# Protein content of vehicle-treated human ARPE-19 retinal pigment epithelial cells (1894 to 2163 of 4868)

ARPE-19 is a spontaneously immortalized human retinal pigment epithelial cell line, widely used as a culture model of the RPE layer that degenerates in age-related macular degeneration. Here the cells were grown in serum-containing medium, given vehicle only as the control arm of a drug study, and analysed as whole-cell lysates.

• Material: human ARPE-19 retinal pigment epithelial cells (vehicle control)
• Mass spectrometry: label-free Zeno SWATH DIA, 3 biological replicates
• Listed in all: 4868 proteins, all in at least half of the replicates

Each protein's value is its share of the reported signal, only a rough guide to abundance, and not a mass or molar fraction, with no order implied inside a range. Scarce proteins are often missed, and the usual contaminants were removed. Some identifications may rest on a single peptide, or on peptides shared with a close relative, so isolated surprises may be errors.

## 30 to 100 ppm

| symbol | protein |
| --- | --- |
| ABI1 | Abl interactor 1 |
| ABLIM1 | Actin-binding LIM protein 1 |
| ACBD3 | Golgi resident protein GCP60 |
| ACIN1 | Apoptotic chromatin condensation inducer in the nucleus |
| ACO1 | Cytoplasmic aconitate hydratase |
| ACOX1 | Peroxisomal acyl-coenzyme A oxidase 1 |
| ACP2 | Lysosomal acid phosphatase |
| AFG3L2 | Mitochondrial inner membrane m-AAA protease component AFG3L2 |
| AGPS | Alkyldihydroxyacetonephosphate synthase, peroxisomal |
| ANKRD13A | Ankyrin repeat domain-containing protein 13A |
| ANO10 | Anoctamin-10 |
| APOL2 | Apolipoprotein L2 |
| APPL1 | DCC-interacting protein 13-alpha |
| ARHGEF6 | Rho guanine nucleotide exchange factor 6 |
| ARL8A | ADP-ribosylation factor-like protein 8A |
| ASCC2 | Activating signal cointegrator 1 complex subunit 2 |
| ASL | Argininosuccinate lyase |
| ATG7 | Ubiquitin-like modifier-activating enzyme ATG7 |
| ATP2B1 | Plasma membrane calcium-transporting ATPase 1 |
| ATP6V0A1 | V-type proton ATPase 116 kDa subunit a 1 |
| ATP6V1C1 | V-type proton ATPase subunit C 1 |
| BCAS2 | Pre-mRNA-splicing factor SPF27 |
| BRIX1 | Ribosome biogenesis protein BRX1 homolog |
| BROX | BRO1 domain-containing protein BROX |
| C11orf54 | Ester hydrolase C11orf54 |
| CAMK1D | Calcium/calmodulin-dependent protein kinase type 1D |
| CARHSP1 | Calcium-regulated heat-stable protein 1 |
| CCDC124 | Coiled-coil domain-containing protein 124 |
| CCDC22 | Coiled-coil domain-containing protein 22 |
| CCDC6 | Coiled-coil domain-containing protein 6 |
| CD276 | CD276 antigen |
| CD46 | Membrane cofactor protein |
| CDC42BPA | Serine/threonine-protein kinase MRCK alpha |
| CDC42EP1 | Cdc42 effector protein 1 |
| CHERP | Calcium homeostasis endoplasmic reticulum protein |
| CLINT1 | Clathrin interactor 1 |
| CNBP | CCHC-type zinc finger nucleic acid binding protein |
| CNOT1 | CCR4-NOT transcription complex subunit 1 |
| COASY | Bifunctional coenzyme A synthase |
| COMMD9 | COMM domain-containing protein 9 |
| COPG2 | Coatomer subunit gamma-2 |
| COX7A2 | Cytochrome c oxidase subunit 7A2, mitochondrial |
| CSNK2A2 | Casein kinase II subunit alpha' |
| CSNK2A3 | Casein kinase II subunit alpha 3 |
| CSRP1 | Cysteine and glycine-rich protein 1 |
| CTBP2 | C-terminal-binding protein 2 |
| CTPS2 | CTP synthase 2 |
| CUL2 | Cullin-2 |
| CUL4A | Cullin-4A |
| CUL5 | Cullin-5 |
| CXADR | Coxsackievirus and adenovirus receptor |
| DCPS | m7GpppX diphosphatase |
| DCTD | Deoxycytidylate deaminase |
| DDX19A | ATP-dependent RNA helicase DDX19A |
| DDX23 | Probable ATP-dependent RNA helicase DDX23 |
| DDX27 | Probable ATP-dependent RNA helicase DDX27 |
| DDX52 | Probable ATP-dependent RNA helicase DDX52 |
| DDX56 | Probable ATP-dependent RNA helicase DDX56 |
| DHRS4 | Dehydrogenase/reductase SDR family member 4 |
| DIAPH1 | Protein diaphanous homolog 1 |
| DIS3 | Exosome complex exonuclease RRP44 |
| DNPEP | Aspartyl aminopeptidase |
| DOCK5 | Dedicator of cytokinesis protein 5 |
| DOCK7 | Dedicator of cytokinesis protein 7 |
| DPY19L1 | Protein C-mannosyl-transferase DPY19L1 |
| DST | Dystonin |
| DYNLL2 | Dynein light chain 2, cytoplasmic |
| EEF1E1 | Eukaryotic translation elongation factor 1 epsilon-1 |
| EIF2A | Eukaryotic translation initiation factor 2A |
| EIF3J | Eukaryotic translation initiation factor 3 subunit J |
| EMC1 | ER membrane protein complex subunit 1 |
| ENSA | Alpha-endosulfine |
| ENY2 | Transcription and mRNA export factor ENY2 |
| ERAP1 | Endoplasmic reticulum aminopeptidase 1 |
| ERH | Enhancer of rudimentary homolog |
| ERLIN1 | Erlin-1 |
| EXOC5 | Exocyst complex component 5 |
| EXOC7 | Exocyst complex component 7 |
| F3 | Tissue factor |
| FAHD2A | Oxaloacetate tautomerase FAHD2A, mitochondrial |
| FAM162A | Protein FAM162A |
| FAM98A | Protein FAM98A |
| FBXO22 | F-box only protein 22 |
| FDFT1 | Squalene synthase |
| FHL3 | Four and a half LIM domains protein 3 |
| FIS1 | Mitochondrial fission 1 protein |
| FSCN1 | Fascin |
| FTH1 | Ferritin heavy chain |
| FUCA2 | Plasma alpha-L-fucosidase |
| GAMT | Guanidinoacetate N-methyltransferase |
| GAPVD1 | GTPase-activating protein and VPS9 domain-containing protein 1 |
| GBF1 | Golgi-specific brefeldin A-resistance guanine nucleotide exchange factor 1 |
| GMPPA | Mannose-1-phosphate guanylyltransferase regulatory subunit alpha |
| GRPEL1 | GrpE protein homolog 1, mitochondrial |
| GSTM2 | Glutathione S-transferase Mu 2 |
| GYS2 | Glycogen [starch] synthase, liver |
| H2BC12L | Histone H2B type F-S |
| HEATR5A | HEAT repeat-containing protein 5A |
| HERC4 | Probable E3 ubiquitin-protein ligase HERC4 |
| HSDL2 | Hydroxysteroid dehydrogenase-like protein 2 |
| HSPA13 | Heat shock 70 kDa protein 13 |
| IDH3A | Isocitrate dehydrogenase [NAD] subunit alpha, mitochondrial |
| IDI1 | Isopentenyl-diphosphate Delta-isomerase 1 |
| IFT27 | Intraflagellar transport protein 27 homolog |
| IGF2BP2 | Insulin-like growth factor 2 mRNA-binding protein 2 |
| IL18 | Interleukin-18 |
| ITGA6 | Integrin alpha-6 |
| IVD | Isovaleryl-CoA dehydrogenase, mitochondrial |
| JPT1 | Jupiter microtubule associated homolog 1 |
| LAMC1 | Laminin subunit gamma-1 |
| LAMTOR1 | Ragulator complex protein LAMTOR1 |
| LAMTOR5 | Ragulator complex protein LAMTOR5 |
| LETM1 | Mitochondrial proton/calcium exchanger protein |
| LGMN | Legumain |
| LRBA | Lipopolysaccharide-responsive and beige-like anchor protein |
| LRRC40 | Leucine-rich repeat-containing protein 40 |
| LRRC8A | Volume-regulated anion channel subunit LRRC8A |
| LSM1 | U6 snRNA-associated Sm-like protein LSm1 |
| LSM2 | U6 snRNA-associated Sm-like protein LSm2 |
| LYPLAL1 | Lysophospholipase-like protein 1 |
| LZIC | Protein LZIC |
| ME1 | NADP-dependent malic enzyme |
| MEMO1 | Protein MEMO1 |
| MGAT1 | Alpha-1,3-mannosyl-glycoprotein 2-beta-N-acetylglucosaminyltransferase |
| MMP15 | Matrix metalloproteinase-15 |
| MOB4 | MOB-like protein phocein |
| MPRIP | Myosin phosphatase Rho-interacting protein |
| MRE11 | Double-strand break repair protein MRE11 |
| MRPL11 | Large ribosomal subunit protein uL11m |
| MRPL19 | Large ribosomal subunit protein bL19m |
| MRPL45 | Large ribosomal subunit protein mL45 |
| MRPS27 | Small ribosomal subunit protein mS27 |
| MSH2 | DNA mismatch repair protein Msh2 |
| MSH6 | DNA mismatch repair protein Msh6 |
| MSRB3 | Methionine-R-sulfoxide reductase B3 |
| MYBBP1A | Myb-binding protein 1A |
| MYLK | Myosin light chain kinase, smooth muscle |
| MYO1E | Unconventional myosin-Ie |
| MYO6 | Unconventional myosin-VI |
| NAA10 | N-alpha-acetyltransferase 10 |
| NAA50 | N-alpha-acetyltransferase 50 |
| NBEA | Neurobeachin |
| NCAPD2 | Condensin complex subunit 1 |
| NCAPD3 | Condensin-2 complex subunit D3 |
| NDUFA6 | NADH dehydrogenase [ubiquinone] 1 alpha subcomplex subunit 6 |
| NDUFB3 | NADH dehydrogenase [ubiquinone] 1 beta subcomplex subunit 3 |
| NDUFB7 | NADH dehydrogenase [ubiquinone] 1 beta subcomplex subunit 7 |
| NDUFC2 | NADH dehydrogenase [ubiquinone] 1 subunit C2 |
| NDUFS5 | NADH dehydrogenase [ubiquinone] iron-sulfur protein 5 |
| NECTIN2 | Nectin-2 |
| NEDD8 | Ubiquitin-like protein NEDD8 |
| NEK6 | Serine/threonine-protein kinase Nek6 |
| NENF | Neudesin |
| NIPSNAP2 | Protein NipSnap homolog 2 |
| NIPSNAP3A | Protein NipSnap homolog 3A |
| NOP2 | 28S rRNA (cytosine(4447)-C(5))-methyltransferase |
| NPC1 | NPC intracellular cholesterol transporter 1 |
| NRDC | Nardilysin |
| NRM | Nurim |
| NT5DC1 | 5'-nucleotidase domain-containing protein 1 |
| NT5DC2 | 5'-nucleotidase domain-containing protein 2 |
| NUDCD1 | NudC domain-containing protein 1 |
| OSBP | Oxysterol-binding protein 1 |
| OSBPL3 | Oxysterol-binding protein-related protein 3 |
| OSTF1 | Osteoclast-stimulating factor 1 |
| PALS2 | Protein PALS2 |
| PARVB | Beta-parvin |
| PBXIP1 | Pre-B-cell leukemia transcription factor-interacting protein 1 |
| PDHA2 | Pyruvate dehydrogenase E1 component subunit alpha, testis-specific form, mitochondrial |
| PDXDC1 | Pyridoxal-dependent decarboxylase domain-containing protein 1 |
| PEF1 | Peflin |
| PFKFB2 | 6-phosphofructo-2-kinase/fructose-2,6-bisphosphatase 2 |
| PHLDB1 | Pleckstrin homology-like domain family B member 1 |
| PI4K2B | Phosphatidylinositol 4-kinase type 2-beta |
| PI4KA | Phosphatidylinositol 4-kinase alpha |
| PLA2G15 | Lysosomal phospholipase A and acyltransferase |
| PLAA | Phospholipase A-2-activating protein |
| PLGRKT | Plasminogen receptor (KT) |
| PMPCA | Mitochondrial-processing peptidase subunit alpha |
| PMPCB | Mitochondrial-processing peptidase subunit beta |
| PNN | Pinin |
| POR | NADPH--cytochrome P450 reductase |
| PPM1G | Protein phosphatase 1G |
| PPP1R9B | Neurabin-2 |
| PPP2R2A | Serine/threonine-protein phosphatase 2A 55 kDa regulatory subunit B alpha isoform |
| PPP3CC | Serine/threonine-protein phosphatase 2B catalytic subunit gamma isoform |
| PPP6C | Serine/threonine-protein phosphatase 6 catalytic subunit |
| PQBP1 | Polyglutamine-binding protein 1 |
| PRKAA1 | 5'-AMP-activated protein kinase catalytic subunit alpha-1 |
| PRKAG1 | 5'-AMP-activated protein kinase subunit gamma-1 |
| PRPSAP2 | Phosphoribosyl pyrophosphate synthase-associated protein 2 |
| PSMB3 | Proteasome subunit beta type-3 |
| PSPH | Phosphoserine phosphatase |
| PTDSS2 | Phosphatidylserine synthase 2 |
| PTPN11 | Tyrosine-protein phosphatase non-receptor type 11 |
| PXDN | Peroxidasin homolog |
| PYCR2 | Pyrroline-5-carboxylate reductase 2 |
| Q13891 |  |
| QNG1 | Queuosine 5'-phosphate N-glycosylase/hydrolase |
| RAE1 | mRNA export factor RAE1 |
| RBBP9 | Serine hydrolase RBBP9 |
| RBM15 | RNA-binding protein 15 |
| RFC3 | Replication factor C subunit 3 |
| RFC5 | Replication factor C subunit 5 |
| RNMT | mRNA cap guanine-N(7) methyltransferase |
| RPE | Ribulose-phosphate 3-epimerase |
| RPL29 | Large ribosomal subunit protein eL29 |
| RPL7L1 | Ribosomal protein uL30-like |
| RPRD1B | Regulation of nuclear pre-mRNA domain-containing protein 1B |
| RPS6KA6 | Ribosomal protein S6 kinase alpha-6 |
| RXRB | Retinoic acid receptor RXR-beta |
| SAMHD1 | Deoxynucleoside triphosphate triphosphohydrolase SAMHD1 |
| SAR1B | Small COPII coat GTPase SAR1B |
| SCAMP1 | Secretory carrier-associated membrane protein 1 |
| SCAMP2 | Secretory carrier-associated membrane protein 2 |
| SCFD1 | Sec1 family domain-containing protein 1 |
| SEPTIN10 | Septin-10 |
| SERPINB8 | Serpin B8 |
| SH3BP4 | SH3 domain-binding protein 4 |
| SLC25A10 | Mitochondrial dicarboxylate carrier |
| SLC31A1 | High affinity copper uptake protein 1 |
| SMAD2 | Mothers against decapentaplegic homolog 2 |
| SMARCA1 | SWI/SNF-related matrix-associated actin-dependent regulator of chromatin subfamily A member 1 |
| SMARCA4 | SWI/SNF-related matrix-associated actin-dependent regulator of chromatin subfamily A member 4 |
| SMC1A | Structural maintenance of chromosomes protein 1A |
| SMC3 | Structural maintenance of chromosomes protein 3 |
| SNAP23 | Synaptosomal-associated protein 23 |
| SNRPB2 | U2 small nuclear ribonucleoprotein B'' |
| SNW1 | SNW domain-containing protein 1 |
| SORD | Sorbitol dehydrogenase |
| SPECC1 | Cytospin-B |
| SQOR | Sulfide:quinone oxidoreductase, mitochondrial |
| SRP54 | Signal recognition particle subunit SRP54 |
| SRP72 | Signal recognition particle subunit SRP72 |
| SRRM1 | Serine/arginine repetitive matrix protein 1 |
| SRSF11 | Serine/arginine-rich splicing factor 11 |
| STEAP3 | Metalloreductase STEAP3 |
| SUCLG2 | Succinate--CoA ligase [GDP-forming] subunit beta, mitochondrial |
| SWAP70 | Switch-associated protein 70 |
| TAP2 | Antigen peptide transporter 2 |
| TBC1D15 | TBC1 domain family member 15 |
| TBC1D2 | TBC1 domain family member 2A |
| TBC1D23 | TBC1 domain family member 23 |
| TBCD | Tubulin-specific chaperone D |
| THEM6 | Protein THEM6 |
| TMEM263 | Transmembrane protein 263 |
| TMX3 | Protein disulfide-isomerase TMX3 |
| TNPO3 | Transportin-3 |
| TOLLIP | Toll-interacting protein |
| TOMM34 | Mitochondrial import receptor subunit TOM34 |
| TRAP1 | Heat shock protein 75 kDa, mitochondrial |
| TRIM21 | E3 ubiquitin-protein ligase TRIM21 |
| TSNAX | Translin-associated protein X |
| UACA | Uveal autoantigen with coiled-coil domains and ankyrin repeats |
| UBE2E2 | Ubiquitin-conjugating enzyme E2 E2 |
| UBE2H | Ubiquitin-conjugating enzyme E2 H |
| UBTF | Nucleolar transcription factor 1 |
| UCHL5 | Ubiquitin carboxyl-terminal hydrolase isozyme L5 |
| UMPS | Uridine 5'-monophosphate synthase |
| UNC45A | Protein unc-45 homolog A |
| UQCRB | Cytochrome b-c1 complex subunit 7 |
| USP28 | Ubiquitin carboxyl-terminal hydrolase 28 |
| VAMP7 | Vesicle-associated membrane protein 7 |
| WDR77 | Methylosome protein WDR77 |
| XPO5 | Exportin-5 |
| YIF1A | Protein YIF1A |
| YIPF3 | Protein YIPF3 |
| YTHDF2 | YTH domain-containing family protein 2 |
| ZFPL1 | Zinc finger protein-like 1 |
| ZFR | Zinc finger RNA-binding protein |